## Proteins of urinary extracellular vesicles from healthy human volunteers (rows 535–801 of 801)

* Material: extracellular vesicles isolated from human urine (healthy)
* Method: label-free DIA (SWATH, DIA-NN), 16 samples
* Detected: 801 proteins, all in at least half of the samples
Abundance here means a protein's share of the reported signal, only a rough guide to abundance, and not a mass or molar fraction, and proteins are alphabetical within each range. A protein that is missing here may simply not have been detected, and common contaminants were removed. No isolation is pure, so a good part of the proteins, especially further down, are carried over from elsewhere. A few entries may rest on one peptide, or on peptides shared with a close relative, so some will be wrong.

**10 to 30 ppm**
ACE2 (Angiotensin-converting enzyme 2): known location: secreted and cell membrane; ACO1 (Cytoplasmic aconitate hydratase): known location: cytoplasm and cytosol; ACTA1 (Actin, alpha skeletal muscle): known location: cytoplasm and cytoskeleton; ACTR2 (Actin-related protein 2): known location: cytoplasm and cytoskeleton; ACTR3 (Actin-related protein 3): known location: cytoplasm and cytoskeleton; ACVR1B (Activin receptor type-1B): known location: cell membrane; ADAM10 (Disintegrin and metalloproteinase domain-containing protein 10): known location: cell membrane and Golgi; AGRN (Agrin): known location: secreted and extracellular space; AHNAK (Neuroblast differentiation-associated protein AHNAK): known location: nucleus; AKR1D1 (Aldo-keto reductase family 1 member D1): known location: cytoplasm; AKR7A2 (Aflatoxin B1 aldehyde reductase member 2): known location: mitochondrion and Golgi; AKR7A3 (Aldo-keto reductase family 7 member A3): known location: cytoplasm; AMY1B/AMY1C/AMY1A (Alpha-amylase 1B): known location: secreted; ANO6 (Anoctamin-6): known location: cell membrane; APOA4 (Apolipoprotein A-IV): known location: secreted; APOH (Beta-2-glycoprotein 1): known location: secreted; APRT (Adenine phosphoribosyltransferase): known location: cytoplasm; ARF5 (ADP-ribosylation factor 5): known location: Golgi and cytoplasm.
ARG1 (Arginase-1): known location: cytoplasm and cytoplasmic granule; ARL13B (ADP-ribosylation factor-like protein 13B): known location: cell projection and cilium membrane; ARL15 (ADP-ribosylation factor-like protein 15); ARL3 (ADP-ribosylation factor-like protein 3): known location: Golgi and cytoplasm; ARL8A/ARL8B (ADP-ribosylation factor-like protein 8A): known location: late endosome membrane and lysosome; ARL8B (ADP-ribosylation factor-like protein 8B): known location: late endosome membrane and lysosome; ATP12A (Potassium-transporting ATPase alpha chain 2): known location: apical cell membrane; ATP6AP1 (V-type proton ATPase subunit S1): known location: endoplasmic reticulum and cytoplasmic vesicle; ATP6AP2 (Renin receptor): known location: endoplasmic reticulum and lysosome; ATP6V0C (V-type proton ATPase 16 kDa proteolipid subunit c): known location: cytoplasmic vesicle and clathrin-coated vesicle membrane; ATP6V1B2 (V-type proton ATPase subunit B, brain isoform): known location: apical cell membrane and melanosome; ATP6V1D (V-type proton ATPase subunit D): known location: membrane and cytoplasmic vesicle; ATP6V1E1 (V-type proton ATPase subunit E 1): known location: apical cell membrane and cytoplasmic vesicle; ATP6V1H (V-type proton ATPase subunit H): known location: cytoplasmic vesicle and clathrin-coated vesicle membrane; BAIAP2L1 (BAR/IMD domain-containing adapter protein 2-like 1): known location: cytoplasm and cytoskeleton; BLVRB (Flavin reductase (NADPH)): known location: cytoplasm; BPI (Bactericidal permeability-increasing protein): known location: secreted and cytoplasmic granule membrane; BPIFB1 (BPI fold-containing family B member 1): known location: secreted.
BST1 (ADP-ribosyl cyclase/cyclic ADP-ribose hydrolase 2): known location: cell membrane; CACNA2D1 (Voltage-dependent calcium channel subunit alpha-2/delta-1): known location: membrane and cell membrane; CAMP (Cathelicidin antimicrobial peptide): known location: secreted and vesicle; CAP1 (Adenylyl cyclase-associated protein 1): known location: cell membrane; CAPNS1 (Calpain small subunit 1): known location: cytoplasm and cell membrane; CAPZB (F-actin-capping protein subunit beta): known location: cytoplasm and cytoskeleton; CAT (Catalase): known location: peroxisome; CBR3/CBR1 (Carbonyl reductase [NADPH] 3): known location: cytoplasm; CC2D1A (Coiled-coil and C2 domain-containing protein 1A): known location: cytoplasm and nucleus; CD151 (CD151 antigen): known location: cell membrane; CD300LG (CMRF35-like molecule 9): known location: apical cell membrane and basolateral cell membrane; CD47 (Leukocyte surface antigen CD47): known location: cell membrane; CDH1 (Cadherin-1): known location: cell junction and adherens junction; CDHR5 (Cadherin-related family member 5): known location: apical cell membrane and cell projection; CHMP4C (Charged multivesicular body protein 4c): known location: cytoplasm and cytosol; CHMP6 (Charged multivesicular body protein 6): known location: endomembrane system and endosome membrane; CLEC3B (Tetranectin): known location: secreted; COL4A2 (Collagen alpha-2(IV) chain): known location: secreted and extracellular space.
CPE (Carboxypeptidase E): known location: cytoplasmic vesicle and secretory vesicle; CPNE5 (Copine-5): known location: perikaryon and cell projection; CPQ (Carboxypeptidase Q): known location: endoplasmic reticulum and Golgi; CRNN (Cornulin): known location: cytoplasm; CRYM (Ketimine reductase mu-crystallin): known location: cytoplasm; CTSZ (Cathepsin Z): known location: lysosome; DDC (Aromatic-L-amino-acid decarboxylase); DNASE2 (Deoxyribonuclease-2-alpha): known location: lysosome; DPYS (Dihydropyrimidinase); EEF2 (Elongation factor 2): known location: cytoplasm and nucleus; ESD (S-formylglutathione hydrolase): known location: cytoplasm and cytoplasmic vesicle; FABP1 (Fatty acid-binding protein, liver): known location: cytoplasm; FAT4 (Protocadherin Fat 4): known location: membrane; FBLN1 (Fibulin-1): known location: secreted and extracellular space; FBLN2 (Fibulin-2): known location: secreted and extracellular space; FBP2 (Fructose-1,6-bisphosphatase isozyme 2): known location: cell junction and cytoplasm; FCGR3A (Low affinity immunoglobulin gamma Fc region receptor III-A): known location: cell membrane and secreted; FKBP1A (Peptidyl-prolyl cis-trans isomerase FKBP1A): known location: cytoplasm and cytosol.
FTCD (Formimidoyltransferase-cyclodeaminase): known location: cytoplasm and cytosol; GALM (Galactose mutarotase): known location: cytoplasm; GALNS (N-acetylgalactosamine-6-sulfatase): known location: lysosome; GDPD3 (Lysophospholipase D GDPD3): known location: membrane and cytoplasm; GGT6 (Glutathione hydrolase 6): known location: membrane; GNPDA1 (Glucosamine-6-phosphate deaminase 1): known location: cytoplasm; GPX3 (Glutathione peroxidase 3): known location: secreted; GPX4 (Phospholipid hydroperoxide glutathione peroxidase GPX4): known location: mitochondrion and cytoplasm; GRB2 (Growth factor receptor-bound protein 2): known location: nucleus and cytoplasm; GRHPR (Glyoxylate reductase/hydroxypyruvate reductase); GRN (Progranulin): known location: secreted and lysosome; GSR (Glutathione reductase, mitochondrial): known location: mitochondrion and cytoplasm; H1-5 (Histone H1.5): known location: nucleus and chromosome; HLA-C (HLA class I histocompatibility antigen, C alpha chain): known location: cell membrane and endoplasmic reticulum; HLA-DMB (HLA class II histocompatibility antigen, DM beta chain): known location: late endosome membrane and lysosome; HMCN1 (Hemicentin-1): known location: secreted and extracellular space; HPGD (15-hydroxyprostaglandin dehydrogenase [NAD(+)]): known location: cytoplasm; HRG (Histidine-rich glycoprotein): known location: secreted.
IGHV3-35 (Probable non-functional immunoglobulin heavy variable 3-35): known location: secreted and cell membrane; IGHV3-64D (Immunoglobulin heavy variable 3-64D): known location: secreted and cell membrane; IGHV3-9/IGHV3-43D (Immunoglobulin heavy variable 3-9): known location: secreted and cell membrane; IGHV5-51/IGHV5-10-1 (Immunoglobulin heavy variable 5-51): known location: secreted and cell membrane; IGKV1-27/IGKV1-8 (Immunoglobulin kappa variable 1-27): known location: secreted and cell membrane; IGKV1D-33/IGKV1-33 (Immunoglobulin kappa variable 1D-33): known location: secreted and cell membrane; IGKV2-30 (Immunoglobulin kappa variable 2-30): known location: secreted and cell membrane; IGLV3-10/IGLV3-25 (Immunoglobulin lambda variable 3-10): known location: secreted and cell membrane; IGLV3-19 (Immunoglobulin lambda variable 3-19): known location: secreted and cell membrane; IGSF8 (Immunoglobulin superfamily member 8): known location: cell membrane; IL18BP (Interleukin-18-binding protein): known location: secreted; ITGA3 (Integrin alpha-3): known location: cell membrane and cell projection; ITGAV (Integrin alpha-V): known location: cell membrane and cell junction; ITGB1 (Integrin beta-1): known location: cell membrane and cell projection; ITIH2 (Inter-alpha-trypsin inhibitor heavy chain H2): known location: secreted; JUP (Junction plakoglobin): known location: cell junction and adherens junction; KHK (Ketohexokinase); LCAT (Phosphatidylcholine-sterol acyltransferase): known location: secreted.
LPA (Apolipoprotein(a)); LTA4H (Leukotriene A-4 hydrolase): known location: cytoplasm; LY6D (Lymphocyte antigen 6D): known location: cell membrane; LYN (Tyrosine-protein kinase Lyn): known location: cell membrane and nucleus; LYPLA1 (Acyl-protein thioesterase 1): known location: cytoplasm and cell membrane; MFGE8 (Lactadherin): known location: membrane and secreted; MT2A/MT1G/MT1X (Metallothionein-2); MUC5B (Mucin-5B): known location: secreted; MYH9 (Myosin-9): known location: cytoplasm and cytoskeleton; MYO1D (Unconventional myosin-Id): known location: cytoplasm and perikaryon; NAGA (Alpha-N-acetylgalactosaminidase): known location: lysosome; NEU1 (Sialidase-1): known location: lysosome and cell membrane; NME2 (Nucleoside diphosphate kinase B): known location: cytoplasm and cell projection; NPC2 (NPC intracellular cholesterol transporter 2): known location: secreted and endoplasmic reticulum; NPEPPS (Puromycin-sensitive aminopeptidase): known location: cytoplasm and cytosol; ORM1 (Alpha-1-acid glycoprotein 1): known location: secreted; P2RX4 (P2X purinoceptor 4): known location: cell membrane and lysosome; PACSIN2 (Protein kinase C and casein kinase substrate in neurons protein 2): known location: cytoplasm and cytoskeleton.
PARK7 (Parkinson disease protein 7): known location: cell membrane and cytoplasm; PBLD (Phenazine biosynthesis-like domain-containing protein); PC (Pyruvate carboxylase, mitochondrial): known location: mitochondrion; PCBP1 (Poly(rC)-binding protein 1): known location: nucleus and cytoplasm; PCYOX1 (Prenylcysteine oxidase 1): known location: lysosome; PDCD10 (Programmed cell death protein 10): known location: cytoplasm and Golgi; PDZK1IP1 (PDZK1-interacting protein 1): known location: apical cell membrane; PEPD (Xaa-Pro dipeptidase); PKD2 (Polycystin-2): known location: cell projection and cilium membrane; PLA2G15 (Lysosomal phospholipase A and acyltransferase): known location: lysosome and secreted; PLCD1 (1-phosphatidylinositol 4,5-bisphosphate phosphodiesterase delta-1); PLEKHB2 (Pleckstrin homology domain-containing family B member 2): known location: recycling endosome membrane; PPIB (Peptidyl-prolyl cis-trans isomerase B): known location: virion and endoplasmic reticulum; PPP1CB (Serine/threonine-protein phosphatase PP1-beta catalytic subunit): known location: cytoplasm and nucleus; PRDX5 (Peroxiredoxin-5, mitochondrial): known location: mitochondrion and cytoplasm; PRNP (Major prion protein): known location: cell membrane and Golgi; PSMA6 (Proteasome subunit alpha type-6): known location: cytoplasm and nucleus; PTER (N-acetyltaurine hydrolase): known location: cytoplasm and cytosol.
PTPN13 (Tyrosine-protein phosphatase non-receptor type 13): known location: cytoplasm and cytoskeleton; PTPRO (Receptor-type tyrosine-protein phosphatase O): known location: membrane; PVR (Poliovirus receptor): known location: cell membrane and secreted; QSOX1 (Sulfhydryl oxidase 1): known location: Golgi and secreted; RAB29 (Ras-related protein Rab-7L1): known location: cell membrane and cytoplasm; RAB2A (Ras-related protein Rab-2A): known location: endoplasmic reticulum and melanosome; RAB5B (Ras-related protein Rab-5B): known location: cell membrane and early endosome membrane; RAB8A (Ras-related protein Rab-8A): known location: cell membrane and Golgi; RALB (Ras-related protein Ral-B): known location: cell membrane and midbody; REG1A/REG1B (Lithostathine-1-alpha): known location: secreted; RETN (Resistin): known location: secreted; RHOB (Rho-related GTP-binding protein RhoB): known location: late endosome membrane and cell membrane; RIDA (2-iminobutanoate/2-iminopropanoate deaminase): known location: cytoplasm and nucleus; RRAS2 (Ras-related protein R-Ras2): known location: cell membrane and Golgi; SCPEP1 (Retinoid-inducible serine carboxypeptidase): known location: secreted; SDC1 (Syndecan-1): known location: membrane and secreted; SDCBP2 (Syntenin-2): known location: cytoplasm and nucleus; SELENBP1 (Methanethiol oxidase): known location: nucleus and cytoplasm.
SERINC1 (Serine incorporator 1): known location: endoplasmic reticulum; SERPINB13 (Serpin B13): known location: cytoplasm; SERPINB6 (Serpin B6): known location: cytoplasm; SERPIND1 (Heparin cofactor 2); SERPINF2 (Alpha-2-antiplasmin): known location: secreted; SH3BGRL3 (SH3 domain-binding glutamic acid-rich-like protein 3): known location: cytoplasm and cytosol; SIAE (Sialate O-acetylesterase): known location: lysosome and cytoplasm; SLC15A2 (Solute carrier family 15 member 2): known location: apical cell membrane and cytoplasmic vesicle; SLC1A1 (Excitatory amino acid transporter 3): known location: cell membrane and apical cell membrane; SLC22A2 (Solute carrier family 22 member 2): known location: basolateral cell membrane and basal cell membrane; SLC22A6 (Solute carrier family 22 member 6): known location: basolateral cell membrane and basal cell membrane; SLC22A8 (Organic anion transporter 3): known location: basolateral cell membrane; SLC23A1 (Solute carrier family 23 member 1): known location: cell membrane; SLC31A1 (High affinity copper uptake protein 1): known location: cell membrane and early endosome membrane; SLC35F6 (Solute carrier family 35 member F6): known location: mitochondrion and lysosome; SLC47A1 (Multidrug and toxin extrusion protein 1): known location: cell membrane and apical cell membrane; SLC5A10 (Sodium/mannose cotransporter SLC5A10): known location: apical cell membrane; SLCO4C1 (Solute carrier organic anion transporter family member 4C1): known location: basolateral cell membrane.
SLK (STE20-like serine/threonine-protein kinase): known location: cytoplasm; SLPI (Antileukoproteinase): known location: secreted; SMIM24 (Small integral membrane protein 24): known location: membrane; SMPDL3B (Acid sphingomyelinase-like phosphodiesterase 3b): known location: secreted and cell membrane; SNX18 (Sorting nexin-18): known location: endomembrane system and endosome membrane; SORD (Sorbitol dehydrogenase): known location: mitochondrion and cell projection; SRC/FRK (Proto-oncogene tyrosine-protein kinase Src): known location: cell membrane and mitochondrion; ST13 (Hsc70-interacting protein): known location: cytoplasm; ST3GAL2 (CMP-N-acetylneuraminate-beta-galactosamide-alpha-2,3-sialyltransferase 2): known location: Golgi and secreted; STK24 (Serine/threonine-protein kinase 24): known location: cytoplasm and nucleus; STX3 (Syntaxin-3): known location: apical cell membrane and nucleus; STXBP2 (Syntaxin-binding protein 2); SYNPO2 (Synaptopodin-2): known location: nucleus and cytoplasm; TALDO1 (Transaldolase): known location: nucleus and cytoplasm; TAOK1/TAOK3 (Serine/threonine-protein kinase TAO1): known location: cytoplasm; TFG (Protein TFG): known location: endoplasmic reticulum; THBS1 (Thrombospondin-1): known location: secreted and cell surface; TMEM192 (Transmembrane protein 192): known location: lysosome and late endosome.
TMEM256 (Transmembrane protein 256): known location: membrane; TMPRSS11B (Transmembrane protease serine 11B): known location: cell membrane; TMPRSS11D (Transmembrane protease serine 11D): known location: cell membrane and secreted; TNXB (Tenascin-X): known location: secreted and extracellular space; TREH (Trehalase): known location: cell membrane; TSPAN6 (Tetraspanin-6): known location: membrane; TSPAN8 (Tetraspanin-8): known location: cell membrane; TUBB/TUBB4B (Tubulin beta chain): known location: cytoplasm and cytoskeleton; TUBB4B (Tubulin beta-4B chain): known location: cytoplasm and cytoskeleton; UBE2D3/UBE2D2 (Ubiquitin-conjugating enzyme E2 D3): known location: cell membrane and endosome membrane; ULK3 (Serine/threonine-protein kinase ULK3): known location: cytoplasm; VPS25 (Vacuolar protein-sorting-associated protein 25): known location: cytoplasm and endosome membrane; YWHAG (14-3-3 protein gamma): known location: cytoplasm and cytosol; ZDHHC1 (Palmitoyltransferase ZDHHC1): known location: endosome membrane and endoplasmic reticulum; ZGRF1 (5'-3' DNA helicase ZGRF1): known location: nucleus.

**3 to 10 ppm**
ALAD (Delta-aminolevulinic acid dehydratase): known location: cytoplasm and cytosol; ARPC1A (Actin-related protein 2/3 complex subunit 1A): known location: cytoplasm and cytoskeleton; ARPC2 (Actin-related protein 2/3 complex subunit 2): known location: cytoplasm and cytoskeleton; ARPC5 (Actin-related protein 2/3 complex subunit 5): known location: cytoplasm and cytoskeleton; ATP6V0D1 (V-type proton ATPase subunit d 1): known location: membrane and lysosome; B2M (Beta-2-microglobulin): known location: secreted and cell surface; CAPS (Calcyphosin): known location: cytoplasm; CAPZA1 (F-actin-capping protein subunit alpha-1): known location: cytoplasm and cytoskeleton; CD248 (Endosialin): known location: membrane; CD82 (CD82 antigen): known location: cell membrane and cytoplasmic vesicle; CLCA4 (Calcium-activated chloride channel regulator 4): known location: cell membrane and apical cell membrane; CLDN2 (Claudin-2): known location: cell junction and tight junction; CYFIP1/CYFIP2 (Cytoplasmic FMR1-interacting protein 1): known location: cytoplasm and perinuclear region.
DAG1 (Dystroglycan 1): known location: secreted and extracellular space; DDT (D-dopachrome decarboxylase): known location: cytoplasm; ENPP6 (Glycerophosphocholine cholinephosphodiesterase ENPP6): known location: cell membrane; EVPL (Envoplakin): known location: cell junction and desmosome; FABP3 (Fatty acid-binding protein, heart): known location: cytoplasm; GALNT18 (Polypeptide N-acetylgalactosaminyltransferase 18): known location: Golgi; GGACT (Gamma-glutamylaminecyclotransferase); GNG12 (Guanine nucleotide-binding protein G(I)/G(S)/G(O) subunit gamma-12): known location: cell membrane; GPM6A (Neuronal membrane glycoprotein M6-a): known location: cell membrane and cell projection; HEXA (Beta-hexosaminidase subunit alpha): known location: lysosome; HLA-DRA (HLA class II histocompatibility antigen, DR alpha chain): known location: cell membrane and endoplasmic reticulum; IGFBP3 (Insulin-like growth factor-binding protein 3): known location: secreted and nucleus; IGHV3-72 (Immunoglobulin heavy variable 3-72): known location: secreted and cell membrane.
ITGB6 (Integrin beta-6): known location: cell membrane and cell junction; LAIR1 (Leukocyte-associated immunoglobulin-like receptor 1): known location: cell membrane; MOB1B/MOB1A (MOB kinase activator 1B): known location: cytoplasm and nucleus; MVB12B (Multivesicular body subunit 12B): known location: endosome and late endosome membrane; NIT2 (Omega-amidase NIT2): known location: cytoplasm; NUMA1 (Nuclear mitotic apparatus protein 1): known location: nucleus and nucleoplasm; PALS1 (Protein PALS1): known location: Golgi and cell membrane; PCDHGC3 (Protocadherin gamma-C3): known location: cell membrane; PFN2 (Profilin-2): known location: cytoplasm and cytoskeleton; PHPT1 (14 kDa phosphohistidine phosphatase): known location: cytoplasm; PLPP1 (Phospholipid phosphatase 1): known location: cell membrane and apical cell membrane; PSMA7 (Proteasome subunit alpha type-7): known location: cytoplasm and nucleus; QDPR (Dihydropteridine reductase).
RAB31/RAB22A (Ras-related protein Rab-31): known location: Golgi and early endosome; RAB8B (Ras-related protein Rab-8B): known location: cell membrane and cytoplasmic vesicle; RAP1A (Ras-related protein Rap-1A): known location: cell membrane and cytoplasm; RNH1 (Ribonuclease inhibitor): known location: cytoplasm and nucleus; RPL22 (Large ribosomal subunit protein eL22): known location: cytoplasm; SERPINB5 (Serpin B5): known location: secreted and extracellular space; SLC44A1 (Choline transporter-like protein 1): known location: cell membrane and mitochondrion; SNF8 (Vacuolar-sorting protein SNF8): known location: cytoplasm and endosome membrane; TRHDE (Thyrotropin-releasing hormone-degrading ectoenzyme): known location: membrane; TWSG1 (Twisted gastrulation protein homolog 1): known location: secreted; UBE2N (Ubiquitin-conjugating enzyme E2 N): known location: nucleus and cytoplasm; UBE2V1 (Ubiquitin-conjugating enzyme E2 variant 1): known location: nucleus; VCP (Transitional endoplasmic reticulum ATPase): known location: cytoplasm and cytosol.
VDAC2 (Non-selective voltage-gated ion channel VDAC2): known location: mitochondrion and membrane; VPS36 (Vacuolar protein-sorting-associated protein 36): known location: cytoplasm and endosome.